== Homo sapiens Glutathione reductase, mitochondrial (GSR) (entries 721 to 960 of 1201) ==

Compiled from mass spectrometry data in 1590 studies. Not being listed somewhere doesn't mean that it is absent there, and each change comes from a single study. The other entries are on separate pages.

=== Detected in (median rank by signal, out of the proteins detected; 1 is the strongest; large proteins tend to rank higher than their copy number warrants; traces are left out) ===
* IMR-90 cells [rank 1600 of 7500 (1 study)]
* glioblastoma tumor [rank 1100 of 3100 (1 study)]
* NCI-H1568 cells [rank 1600 of 7200 (1 study)]
* occipital cortex [rank 1200 of 3800 (1 study)]
* mesangial cells [rank 1600 of 6800 (1 study)]
* NCI-H1975 cells [rank 1400 of 5500 (2 studies, 860 to 2000)]
* dermal lymphatic endothelial cells [rank 1300 of 4600 (1 study)]
* LNCaP-abl cells [rank 830 of 1900 (1 study)]
* umbilical vein endothelial cells [rank 1200 of 4100 (6 studies, 680 to 2200)]
* JSQ-3 cells [rank 1100 of 3300 (1 study)]
* mitral valve [rank 1100 of 3000 (1 study)]
* glioblastoma stem cells [rank 1100 of 2900 (2 studies, 480 to 1600)]
* placenta [rank 780 of 1600 (3 studies, 550 to 800)]
* HCT-15 cells [rank 1500 of 5900 (2 studies, 810 to 2200)]
* SU.86.86 cells [rank 1700 of 7900 (1 study)]
* TT cells [rank 1800 of 8100 (1 study)]
* visceral adipose tissue [rank 930 of 2300 (3 studies, 690 to 1100)]
* C-33 A cells [rank 730 of 1400 (1 study)]
* D283 Med cells [rank 1900 of 9600 (1 study)]
* urine [rank 880 of 2000 (5 studies, 570 to 1300)]
* HFFF2 cells [rank 1600 of 6700 (1 study)]
* Hs 578T cells [rank 1500 of 5600 (2 studies, 1300 to 1700)]
* fibroblasts (Homo sapiens with Human betaherpesvirus 5) [rank 1700 of 6900 (1 study)]
* SNU-423 cells [rank 1600 of 6600 (1 study)]
* iPS cells [rank 1200 of 3800 (4 studies, 690 to 1500)]
* duodenum [rank 730 of 1300 (2 studies, 680 to 790)]
* ileal surface epithelium [rank 650 of 1100 (1 study)]
* HFFF-TERT fibroblasts (Homo sapiens with human cytomegalovirus) [rank 1500 of 5800 (1 study)]
* NLF cells [rank 1200 of 3600 (1 study)]
* telencephalic organoids [rank 1600 of 5900 (1 study)]
* temporal cortex [rank 1400 of 4800 (2 studies, 1100 to 1700)]
* endometrial stromal cells [rank 720 of 1300 (1 study)]
* HFFF2 cells (Homo sapiens with Human betaherpesvirus 5) [rank 1700 of 6800 (1 study)]
* cerebrospinal fluid [rank 650 of 1000 (3 studies, 500 to 910)]
* DKFZ-BT40 cells [rank 1500 of 5600 (1 study)]
* iPSC-derived cardiac cells [rank 1700 of 6800 (1 study)]
* type 1 skeletal muscle fibers [rank 890 of 1900 (1 study)]
* oral squamous cell carcinoma tissue [rank 850 of 1700 (1 study)]
* MCF7-TR cells [rank 740 of 1300 (1 study)]
* 1BR3-hTERT cells [rank 1800 of 7400 (1 study)]
* adipocytes [rank 1300 of 3700 (2 studies, 460 to 2100)]
* IMR-32 cells [rank 1200 of 3200 (1 study)]
* OVCAR-8 cells [rank 1600 of 6000 (3 studies, 940 to 1700)]
* Tig120 fibroblasts [rank 1200 of 3500 (1 study)]
* Panc-1 cells [rank 1600 of 5600 (8 studies, middle half 1300 to 1900)]
* bile duct [rank 1100 of 2800 (2 studies, 490 to 1700)]
* parietal cortex [rank 1300 of 3700 (1 study)]
* Caki-1 cells [rank 990 of 2200 (3 studies, 780 to 1100)]
* iPSC-derived endothelial cells [rank 1700 of 6700 (1 study)]
* type 2 skeletal muscle fibers [rank 930 of 1900 (1 study)]
* HGEK-16 gingival keratinocytes (Homo sapiens with Aggregatibacter actinomycetemcomitans) [rank 1200 of 3300 (1 study)]
* AC16 cells (Homo sapiens with Severe acute respiratory syndrome coronavirus 2) [rank 1400 of 4400 (1 study)]
* decidua [rank 940 of 1900 (1 study)]
* PANC-1 and stellate cell co-culture [rank 1000 of 2200 (1 study)]
* iPSC-derived neural stem cells [rank 840 of 1500 (1 study)]
* Expi293F cells [rank 1300 of 3400 (1 study)]
* SGBS preadipocytes [rank 1100 of 2600 (1 study)]
* SK-HEP-1 cells [rank 1300 of 3600 (1 study)]
* CHP-212 cells [rank 970 of 1900 (1 study)]
* epithelium overlying fibroblastic foci [rank 1100 of 2500 (1 study)]
* trophectoderm-like cells [rank 2100 of 8600 (1 study)]
* ChiPS4 cells [rank 1400 of 3900 (1 study)]
* SK-N-BE(2)-C cells [rank 1500 of 4700 (1 study)]
* femoral artery [rank 1400 of 3600 (1 study)]
* appendix [rank 1000 of 2000 (1 study)]
* HGEK-16 gingival keratinocytes (Homo sapiens with Aggregatibacter aphrophilus with Aggregatibacter actinomycetemcomitans) [rank 1300 of 3300 (1 study)]
* HGEK-16 gingival keratinocytes (Homo sapiens with Aggregatibacter aphrophilus) [rank 1300 of 3300 (1 study)]
* thyroid [rank 1000 of 1900 (3 studies, 160 to 1100)]
* cortical neurons [rank 1100 of 2200 (1 study)]
* HGEK-16 gingival keratinocytes [rank 1300 of 3100 (1 study)]
* esophageal epithelium [rank 1100 of 2500 (1 study)]
* paraganglioma [rank 1300 of 3500 (1 study)]
* pheochromocytoma cells [rank 1400 of 3600 (1 study)]
* LM2 cells [rank 2000 of 7400 (1 study)]
* EBC-1 cells [rank 1600 of 5000 (2 studies, 1400 to 1900)]
* saliva (microbial community with Homo sapiens) [rank 780 of 1100 (1 study)]
* pancreatic stroma [rank 1000 of 2000 (1 study)]
* KCNR cells [rank 2200 of 8700 (1 study)]
* gingiva [rank 890 of 1400 (1 study)]
* T47D cells [rank 1500 of 4300 (8 studies, middle half 1300 to 1700)]
* trigeminal ganglion [rank 1100 of 2300 (1 study)]
* LN-18 cells [rank 1100 of 2300 (1 study)]
* Huh-7 Lunet cells [rank 1200 of 2700 (1 study)]
* SUIT-2.028 cells [rank 990 of 1700 (1 study)]
* SF188 cells [rank 1300 of 2800 (1 study)]
* MAST109 cells [rank 2200 of 8700 (1 study)]
* SW1710 cells [rank 1200 of 2500 (1 study)]
* iPSC-derived neural stem cells (Homo sapiens with Dengue virus) [rank 930 of 1500 (1 study)]
* 786-O cells [rank 1100 of 1900 (2 studies, 930 to 1200)]
* KYSE-270 cells [rank 2200 of 8300 (1 study)]
* myospheres [rank 1200 of 2500 (1 study)]
* C-28/I2 cells [rank 1500 of 3800 (1 study)]
* placenta barrier model [rank 2000 of 7000 (1 study)]
* QH cells [rank 1500 of 3500 (1 study)]
* NCI-H292 cells [rank 1900 of 6000 (1 study)]
* epidermis of skin equivalent [rank 1500 of 3700 (1 study)]
* H1688 cells [rank 1200 of 2200 (1 study)]
* SU-DIPGXIII cells [rank 1300 of 2600 (1 study)]
* iPSC-derived cardioids [rank 1700 of 4600 (1 study)]
* NBL-S cells [rank 1600 of 3900 (1 study)]
* WPMY-1 cells [rank 1400 of 3100 (1 study)]
* keratinocytes [rank 1600 of 4100 (6 studies, 1200 to 2300)]
* CuFi-5 cells [rank 1500 of 3700 (1 study)]
* meibomian gland carcinoma cells [rank 1500 of 3800 (1 study)]
* SK-MEL-239 cells [rank 1700 of 4700 (1 study)]
* VM-Cub-1 cells [rank 1300 of 2400 (1 study)]
* motor cortex [rank 1400 of 3000 (1 study)]
* alveoli [rank 970 of 1400 (1 study)]
* KMS-34 cells [rank 1800 of 4700 (1 study)]
* Mast97 cells [rank 2400 of 8700 (1 study)]
* MDA-MB-231-LM2 cells [rank 2000 of 5600 (1 study)]
* olfactory neuroepithelial cells [rank 1400 of 2900 (1 study)]
* THP-1 macrophages (Homo sapiens with Vaccinia virus) [rank 2300 of 7200 (1 study)]
* OMM2.3 cells [rank 1600 of 3300 (1 study)]
* KM12 cells [rank 2000 of 5500 (2 studies, 1600 to 2400)]
* feces (microbial community with Homo sapiens) [rank 1500 of 3000 (1 study)]
* HFE145 cells [rank 1400 of 2400 (1 study)]
* adipose-derived stem cells [rank 1600 of 3100 (1 study)]
* SiHa cells (Homo sapiens with Human papillomavirus type 16) [rank 1800 of 3900 (1 study)]
* NCI-H929 cells [rank 2600 of 8500 (1 study)]
* BLM cells [rank 2500 of 7700 (1 study)]
* N/TERT-1 keratinocytes [rank 2400 of 6900 (1 study)]
* SW1463 cells [rank 2700 of 8600 (1 study)]
* BT12 cells [rank 1400 of 2400 (1 study)]
* BxPC-3 cells [rank 1700 of 3300 (3 studies, 580 to 1800)]
* HMC3 cells [rank 2700 of 8100 (2 studies, 1200 to 4100)]
* epithelial cells [rank 1600 of 2900 (1 study)]
* MelJuSo cells [rank 2100 of 5000 (2 studies, 1800 to 2500)]
* infected red blood cells (Plasmodium falciparum with Homo sapiens) [rank 1300 of 1900 (1 study)]
* diffuse intrinsic pontine glioma cells [rank 1600 of 2600 (1 study)]
* melanoma tumor [rank 1600 of 2700 (1 study)]
* MDA-MB-435 cells [rank 1400 of 2000 (1 study)]
* cortical plate [rank 1600 of 2600 (1 study)]
* SQ20B cells [rank 1800 of 3200 (1 study)]
* TIG-3 cells [rank 2600 of 6700 (1 study)]
* ABC-1 cells [rank 1900 of 3300 (1 study)]
* THP-1 cells (Homo sapiens with Mycobacterium marinum) [rank 1800 of 3100 (1 study)]
* HLE-B3 cells [rank 2200 of 4600 (1 study)]
* A375R cells [rank 2500 of 5600 (1 study)]
* aortic smooth muscle cells [rank 2400 of 5300 (1 study)]
* frontal lobe [rank 1800 of 3000 (1 study)]
* PeTa cells [rank 2000 of 3700 (1 study)]
* hCMEC/D3 cells [rank 2500 of 5500 (2 studies, 2100 to 3000)]
* aortic valve [rank 2100 of 3800 (1 study)]
* NCI-H23 cells [rank 2500 of 5400 (2 studies, 670 to 4400)]
* NCI-H1650 cells [rank 2000 of 3300 (1 study)]
* SW480 and SW620 cells [rank 2200 of 3700 (1 study)]
* SCC61 cells [rank 2100 of 3300 (1 study)]
* bone marrow stromal stem cells [rank 2400 of 3700 (1 study)]
* WaGa cells (Homo sapiens with Merkel cell polyomavirus) [rank 2600 of 4200 (1 study)]
* JJN-3 cells [rank 4300 of 8400 (1 study)]

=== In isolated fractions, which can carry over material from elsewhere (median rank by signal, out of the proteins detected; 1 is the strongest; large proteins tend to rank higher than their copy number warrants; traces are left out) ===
* LNCaP cells, extracellular vesicles [rank 93 of 3800 (1 study)]
* LS1034 cells, culture medium [rank 160 of 5700 (1 study)]
* MHCC97L cells, culture medium [rank 72 of 1100 (1 study)]
* A549 cells, late endosomes (Homo sapiens with Influenza A virus) [rank 190 of 7200 (1 study)]
* PC-3 cells, extracellular vesicles [rank 140 of 3600 (1 study)]
* A549 cells, culture medium [rank 130 of 2900 (2 studies, 110 to 150)]
* HepaRG cells, culture medium [rank 68 of 640 (1 study)]
* A549 cells, early endosomes (Homo sapiens with Influenza A virus) [rank 300 of 7400 (1 study)]
* HCT116 cells, culture medium [rank 180 of 2400 (2 studies, 170 to 190)]
* MCF-7 cells, culture medium [rank 89 of 580 (1 study)]
* HepG2 cells, culture medium [rank 130 of 1100 (1 study)]
* HCT116 cells, cytoplasm [rank 210 of 3000 (2 studies, 180 to 240)]
* RKO cells, culture medium [rank 180 of 2200 (1 study)]
* monocyte-derived macrophages, culture medium [rank 120 of 930 (1 study)]
* pancreatic ductal adenocarcinoma cells, secretome [rank 220 of 3100 (1 study)]
* BxPC-3 cells, culture medium [rank 220 of 2600 (1 study)]
* glioblastoma cells, culture medium [rank 210 of 2300 (2 studies, 110 to 300)]
* lung cancer cell lines, culture medium [rank 290 of 4100 (1 study)]
* neutrophils, cytosol [rank 140 of 980 (2 studies, 130 to 150)]
* blood, depleted of abundant proteins [rank 120 of 710 (1 study)]
* fibroblasts, cytosol [rank 360 of 6100 (1 study)]
* DiFi cells, supermeres [rank 150 of 1100 (2 studies, 91 to 220)]
* HEK293 cells, cytosol [rank 280 of 3500 (1 study)]
* fibroblasts, cytosol (Homo sapiens with Murine respirovirus) [rank 380 of 5900 (1 study)]
* fibroblasts, culture medium [rank 200 of 1700 (1 study)]
* T128 cells, cell surface [rank 260 of 2800 (1 study)]
* colorectal cancer cell lines, culture medium [rank 320 of 4100 (1 study)]
* Huh7 cells, culture medium [rank 190 of 1400 (1 study)]
* myotubes, culture medium [rank 260 of 2500 (1 study)]
* liver, mitochondria [rank 120 of 480 (1 study)]
* SW480 cells, culture medium [rank 340 of 3700 (2 studies, 220 to 460)]
* MEG-01 cells, secretome [rank 280 of 2300 (1 study)]
* retina, lysis buffer extract [rank 390 of 4400 (1 study)]
* nasal epithelial cells, mucus [rank 370 of 4000 (1 study)]
* Caco-2 cells, culture medium [rank 270 of 2100 (2 studies, 250 to 280)]
* mesenchymal stromal cells, extracellular vesicles [rank 280 of 2200 (1 study)]
* bronchoalveolar lavage fluid, depleted of abundant proteins [rank 250 of 1700 (1 study)]
* bronchial epithelial cells, mucus [rank 390 of 4000 (1 study)]
* spinal cord, synaptoneurosomes [rank 460 of 5500 (1 study)]
* KM12L4a cells, culture medium [rank 330 of 2700 (1 study)]
* activated naive B cells, cytoplasm [rank 150 of 560 (1 study)]
* A431 cells, culture medium [rank 220 of 1100 (1 study)]
* platelets, secretome [rank 300 of 1900 (1 study)]
* K562 cells, NP-40-soluble fraction [rank 500 of 5400 (1 study)]
* COLO 205 cells, culture medium [rank 330 of 2200 (1 study)]
* HEK293F cells, cytoplasm [rank 530 of 5700 (1 study)]
* AsPC-1 cells, culture medium [rank 260 of 1300 (1 study)]
* HUVEC, culture medium [rank 400 of 3100 (1 study)]
* H2228 cells, culture medium [rank 260 of 1300 (1 study)]
* K562 cells, mitochondria [rank 410 of 3100 (1 study)]
* endometrial stromal cells, culture medium [rank 180 of 620 (1 study)]
* 3D bone model, culture medium [rank 350 of 2300 (1 study)]
* Brodmann area 39 cortex, sarkosyl-insoluble fraction [rank 260 of 1200 (1 study)]
* engineered vascular tissue, soluble extract [rank 680 of 8100 (1 study)]
* gastric mucus, mucus [rank 240 of 970 (1 study)]
* MCF-7 cells, extracellular vesicles [rank 340 of 2000 (1 study)]
* cancer-associated fibroblasts, culture medium [rank 500 of 4100 (1 study)]
* blood plasma, depleted of abundant proteins [rank 280 of 1300 (6 studies, 160 to 1000)]
* urine, extracellular vesicles [rank 330 of 1700 (3 studies, 240 to 760)]
* HBEC34-KT cells, culture medium [rank 570 of 5000 (1 study)]
* adipocytes, culture medium [rank 320 of 1600 (1 study)]
* LoVo cells, culture medium [rank 370 of 2100 (1 study)]
* MIA PaCa-2 cells, soluble fraction [rank 360 of 2000 (1 study)]
* HaCaT cells, culture medium [rank 290 of 1200 (2 studies, 240 to 340)]
* Jurkat cells, extracellular vesicles [rank 570 of 4600 (1 study)]
* Huh7 cells, cytoplasm [rank 640 of 5700 (1 study)]
* HNSCC cell lines, culture medium [rank 470 of 3000 (1 study)]
* H522 cells, culture medium [rank 300 of 1300 (1 study)]
* HT-29 cells, culture medium [rank 400 of 2200 (1 study)]
* HCT116 cells, membranes [rank 530 of 3800 (1 study)]
* foreskin fibroblasts, cytoplasm [rank 660 of 5900 (1 study)]
* angular gyrus, sarkosyl-insoluble fraction [rank 760 of 7500 (1 study)]
* red blood cells, membranes [rank 290 of 1100 (1 study)]
* OE21 cells, culture medium [rank 310 of 1200 (1 study)]
* MDA-MB-468 cells, culture medium [rank 440 of 2400 (1 study)]
* U937 cells, culture medium [rank 420 of 2100 (1 study)]
* PLB-985 cells, extracellular vesicles [rank 360 of 1500 (1 study)]
* IMR-90 cells, soluble fraction [rank 780 of 7100 (1 study)]
* trophectoderm stem cells, extracellular vesicles [rank 440 of 2300 (1 study)]
* colorectal cancer organoids, culture medium [rank 570 of 3700 (1 study)]
* blood serum, depleted of abundant proteins [rank 330 of 1200 (1 study)]
* PLB-985 cells, extracellular vesicles (Homo sapiens with Aspergillus fumigatus) [rank 380 of 1500 (1 study)]
* aorta, heparin cation exchange peak [rank 420 of 1900 (1 study)]
* HEK293 cells, culture medium [rank 440 of 1900 (2 studies, 200 to 670)]
* pancreatic cancer cell lines, culture medium [rank 670 of 4100 (1 study)]
* HPDE cells, culture medium [rank 470 of 2000 (1 study)]
* BLaER1 cells, chromatin [rank 740 of 4800 (1 study)]
* HEK293F cells, cytosol [rank 580 of 2900 (1 study)]
* PANC-1 cells, culture medium [rank 570 of 2800 (1 study)]